# Serum amino acids and amines in mice with lung epithelial KrasG12D compared with wild-type littermates, positive-ion LC-MS

In this mouse model, tamoxifen activates a Cre recombinase in Scgb1a1-expressing airway club cells, switching on an oncogenic KrasG12D allele that drives lung tumours and a slowly developing cancer cachexia, with early fat loss. Serum from these mice was compared with serum from wild-type littermates also given tamoxifen, six or twelve weeks after induction. Amino acids, amines and acylcarnitines were measured by reversed-phase LC-MS in positive ion mode.

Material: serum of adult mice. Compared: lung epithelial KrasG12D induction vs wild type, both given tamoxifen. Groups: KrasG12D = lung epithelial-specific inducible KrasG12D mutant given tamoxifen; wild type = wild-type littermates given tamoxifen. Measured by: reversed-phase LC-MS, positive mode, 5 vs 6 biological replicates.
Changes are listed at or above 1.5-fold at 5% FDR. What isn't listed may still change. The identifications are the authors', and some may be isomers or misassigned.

Of 73 compounds compared, 2 were higher and none lower in “KrasG12D” than in “wild type”.

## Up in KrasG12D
- Spermidine	3.1×, q=0.02
- Phosphate	1.6×, q=0.02

Spermidine and phosphate were higher in the KrasG12D mice. Spermidine is a polyamine made by proliferating cells, but it is scarce in serum and can also be released from blood cells during collection.